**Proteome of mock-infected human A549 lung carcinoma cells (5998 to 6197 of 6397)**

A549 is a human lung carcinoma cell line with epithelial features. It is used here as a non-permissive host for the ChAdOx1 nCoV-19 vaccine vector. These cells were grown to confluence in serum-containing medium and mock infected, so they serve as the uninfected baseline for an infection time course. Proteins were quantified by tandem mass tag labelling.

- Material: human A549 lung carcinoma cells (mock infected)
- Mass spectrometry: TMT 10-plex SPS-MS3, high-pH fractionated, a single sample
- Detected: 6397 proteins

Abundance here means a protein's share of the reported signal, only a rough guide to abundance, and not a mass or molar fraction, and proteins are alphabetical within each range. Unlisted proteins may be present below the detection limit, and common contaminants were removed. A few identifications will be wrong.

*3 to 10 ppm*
Gene	Description
ADH1A	Alcohol dehydrogenase 1A
AGO3	Protein argonaute-3
ALG14	UDP-N-acetylglucosamine transferase subunit ALG14
ALS2	Alsin
AMMECR1	Nuclear protein AMMECR1
ANKRD10	Ankyrin repeat domain-containing protein 10
APEX2	DNA-(apurinic or apyrimidinic site) endonuclease 2
ARHGAP11A	Rho GTPase-activating protein 11A
ARHGEF17	Rho guanine nucleotide exchange factor 17
ARID3A	AT-rich interactive domain-containing protein 3A
ARL13B	ADP-ribosylation factor-like protein 13B
ATP1A4	Sodium/potassium-transporting ATPase subunit alpha-4
ATP9B	Probable phospholipid-transporting ATPase IIB
ATRAID	All-trans retinoic acid-induced differentiation factor
B4GALT5	Beta-1,4-galactosyltransferase 5
BBS4	BBSome complex member BBS4
BCL2L1	Bcl-2-like protein 1
BEND3	BEN domain-containing protein 3
BLOC1S4	Biogenesis of lysosome-related organelles complex 1 subunit 4
BLTP2	Bridge-like lipid transfer protein family member 2
BRSK1	Serine/threonine-protein kinase BRSK1
BRWD3	Bromodomain and WD repeat-containing protein 3
CCDC85C	Coiled-coil domain-containing protein 85C
CCND1	G1/S-specific cyclin-D1
CDA	Cytidine deaminase
CDC42EP1	Cdc42 effector protein 1
CENPP	Centromere protein P
CEP76	Centrosomal protein of 76 kDa
CHD7	Chromodomain-helicase-DNA-binding protein 7
CLOCK	Circadian locomoter output cycles protein kaput
CNTNAP1	Contactin-associated protein 1
COL3A1	Collagen alpha-1(III) chain
COQ2	4-hydroxybenzoate polyprenyltransferase, mitochondrial
CORO1A	Coronin-1A
CPTP	Ceramide-1-phosphate transfer protein
CTC1	CST complex subunit CTC1
CYTIP	Cytohesin-interacting protein
DMAC2L	ATP synthase subunit s, mitochondrial
DNAH17	Dynein axonemal heavy chain 17
DNM1	Dynamin-1
DPY19L4	Probable C-mannosyltransferase DPY19L4
DSC2	Desmocollin-2
DTWD2	tRNA-uridine aminocarboxypropyltransferase 2
E2F3	Transcription factor E2F3
EIF5A2	Eukaryotic translation initiation factor 5A-2
ELF2	ETS-related transcription factor Elf-2
ERICH1	Glutamate-rich protein 1
ESS2	Splicing factor ESS-2 homolog
FAM133B	Protein FAM133B
FAM204A	Protein FAM204A
FAM20C	Extracellular serine/threonine protein kinase FAM20C
FANCB	Fanconi anemia group B protein
FBLIM1	Filamin-binding LIM protein 1
FBXL12	F-box/LRR-repeat protein 12
FBXO28	F-box only protein 28
FHIT	Bis(5'-adenosyl)-triphosphatase
FMN1	Formin-1
GAB1	GRB2-associated-binding protein 1
GBA2	Non-lysosomal glucosylceramidase
GBP2	Guanylate-binding protein 2
GK	Glycerol kinase
GMFG	Glia maturation factor gamma
GPATCH2	G patch domain-containing protein 2
GRM1	Metabotropic glutamate receptor 1
GSKIP	GSK3B-interacting protein
GTSE1	G2 and S phase-expressed protein 1
H2BC26	Histone H2B type 3-B
HLCS	Biotin--protein ligase
HMG20B	SWI/SNF-related matrix-associated actin-dependent regulator of chromatin subfamily E member 1-related
HMGCR	3-hydroxy-3-methylglutaryl-coenzyme A reductase
HNMT	Histamine N-methyltransferase
HNRNPCL2	Heterogeneous nuclear ribonucleoprotein C-like 2
HSPA1L	Heat shock 70 kDa protein 1-like
ISG15	Ubiquitin-like protein ISG15
ITPK1	Inositol-tetrakisphosphate 1-kinase
JAK1	Tyrosine-protein kinase JAK1
KAT6B	Histone acetyltransferase KAT6B
KCTD12	BTB/POZ domain-containing protein KCTD12
KIF5A	Kinesin heavy chain isoform 5A
LARP1B	La-related protein 1B
LPIN2	Phosphatidate phosphatase LPIN2
LRIG1	Leucine-rich repeats and immunoglobulin-like domains protein 1
LRRC1	Leucine-rich repeat-containing protein 1
LRRC8E	Volume-regulated anion channel subunit LRRC8E
LUZP2	Leucine zipper protein 2
LYSMD1	LysM and putative peptidoglycan-binding domain-containing protein 1
MAP4	Microtubule-associated protein 4
MAP4K3	Mitogen-activated protein kinase kinase kinase kinase 3
MARCHF7	E3 ubiquitin-protein ligase MARCHF7
MARK4	MAP/microtubule affinity-regulating kinase 4
MCM10	Protein MCM10 homolog
METTL2A	tRNA N(3)-cytidine methyltransferase METTL2A
MIS18A	Protein Mis18-alpha
MLLT10	Protein AF-10
MORC4	MORC family CW-type zinc finger protein 4
MTFR1L	Mitochondrial fission regulator 1-like
MTHFR	Methylenetetrahydrofolate reductase (NADPH)
MTIF3	Translation initiation factor IF-3, mitochondrial
MTMR11	Myotubularin-related protein 11
MYBL1	Myb-related protein A
MYH8	Myosin-8
MYNN	Myoneurin
MZT2A	Mitotic-spindle organizing protein 2A
NAAA	N-acylethanolamine-hydrolyzing acid amidase
NAGPA	N-acetylglucosamine-1-phosphodiester alpha-N-acetylglucosaminidase
NEIL2	Endonuclease 8-like 2
NEK6	Serine/threonine-protein kinase Nek6
NEURL4	Neuralized-like protein 4
NHLRC3	NHL repeat-containing protein 3
NIPA2	Magnesium transporter NIPA2
NOP2	28S rRNA (cytosine(4447)-C(5))-methyltransferase
NUDT11	Diphosphoinositol polyphosphate phosphohydrolase 3-beta
NUS1	Dehydrodolichyl diphosphate synthase complex subunit NUS1
OBSL1	Obscurin-like protein 1
OSGIN2	Oxidative stress-induced growth inhibitor 2
PAK3	Serine/threonine-protein kinase PAK 3
PDZD11	PDZ domain-containing protein 11
PHF12	PHD finger protein 12
PHLDB3	Pleckstrin homology-like domain family B member 3
PICK1	PRKCA-binding protein
PJA1	E3 ubiquitin-protein ligase Praja-1
PKLR	Pyruvate kinase PKLR
PLCB2	1-phosphatidylinositol 4,5-bisphosphate phosphodiesterase beta-2
PLPP3	Phospholipid phosphatase 3
PNPLA8	Calcium-independent phospholipase A2-gamma
POLL	DNA polymerase lambda
POLR3K	DNA-directed RNA polymerase III subunit RPC10
PON1	Serum paraoxonase/arylesterase 1
POP4	Ribonuclease P protein subunit p29
PPP1CC	Serine/threonine-protein phosphatase PP1-gamma catalytic subunit
PPP1R35	Protein phosphatase 1 regulatory subunit 35
PPP6R2	Serine/threonine-protein phosphatase 6 regulatory subunit 2
PTS	6-pyruvoyl tetrahydrobiopterin synthase
R3HCC1L	Coiled-coil domain-containing protein R3HCC1L
RAB11FIP2	Rab11 family-interacting protein 2
RAC3	Ras-related C3 botulinum toxin substrate 3
RAMAC	RNA guanine-N7 methyltransferase activating subunit
RBIS	Ribosomal biogenesis factor
RBPJ	Recombining binding protein suppressor of hairless
RCHY1	RING finger and CHY zinc finger domain-containing protein 1
REX1BD	Required for excision 1-B domain-containing protein
RGPD4	RanBP2-like and GRIP domain-containing protein 4
RLIM	E3 ubiquitin-protein ligase RLIM
RNASE4	Ribonuclease 4
RPGRIP1L	Protein fantom
RSAD1	Radical S-adenosyl methionine domain-containing protein 1, mitochondrial
RTN2	Reticulon-2
RUNDC1	RUN domain-containing protein 1
SCYL3	Protein-associating with the carboxyl-terminal domain of ezrin
SERPINB8	Serpin B8
SH3PXD2A	SH3 and PX domain-containing protein 2A
SIPA1L1	Signal-induced proliferation-associated 1-like protein 1
SIPA1L2	Signal-induced proliferation-associated 1-like protein 2
SLC2A13	Proton myo-inositol cotransporter
SLC35B1	Solute carrier family 35 member B1
SLC35E1	Solute carrier family 35 member E1
SLC45A1	Proton-associated sugar transporter A
SLC7A7	Y+L amino acid transporter 1
SMARCD3	SWI/SNF-related matrix-associated actin-dependent regulator of chromatin subfamily D member 3
STX1A	Syntaxin-1A
SYNE3	Nesprin-3
SYNGR3	Synaptogyrin-3
TBC1D2	TBC1 domain family member 2A
TBC1D8B	TBC1 domain family member 8B
TBCEL	Tubulin-specific chaperone cofactor E-like protein
TCF20	Transcription factor 20
TFDP1	Transcription factor Dp-1
TGFB1	Transforming growth factor beta-1 proprotein
TGFBR1	TGF-beta receptor type-1
TICRR	Treslin
TM7SF2	Delta(14)-sterol reductase TM7SF2
TMBIM1	Protein lifeguard 3
TMEM168	Transmembrane protein 168
TMEM259	Membralin
TMUB2	Transmembrane and ubiquitin-like domain-containing protein 2
TRIM2	Tripartite motif-containing protein 2
TSPAN31	Tetraspanin-31
TTC3	E3 ubiquitin-protein ligase TTC3
TULP3	Tubby-related protein 3
TWNK	Twinkle mtDNA helicase
TXNDC11	Thioredoxin domain-containing protein 11
UBE2E3	Ubiquitin-conjugating enzyme E2 E3
UBE2Q2	Ubiquitin-conjugating enzyme E2 Q2
UBN2	Ubinuclein-2
UCK1	Uridine-cytidine kinase 1
UMAD1	UBAP1-MVB12-associated (UMA)-domain containing protein 1
VEZT	Vezatin
VHL	von Hippel-Lindau disease tumor suppressor
VPS29	Vacuolar protein sorting-associated protein 29
WNK2	Serine/threonine-protein kinase WNK2
YPEL5	Protein yippee-like 5
ZBTB9	Zinc finger and BTB domain-containing protein 9
ZC3H12B	Probable ribonuclease ZC3H12B
ZCCHC7	Zinc finger CCHC domain-containing protein 7
ZDHHC17	Palmitoyltransferase ZDHHC17
ZNF280D	Zinc finger protein 280D
ZNF512B	Zinc finger protein 512B
ZNF732	Zinc finger protein 732
ZSCAN29	Zinc finger and SCAN domain-containing protein 29
ZSWIM8	Zinc finger SWIM domain-containing protein 8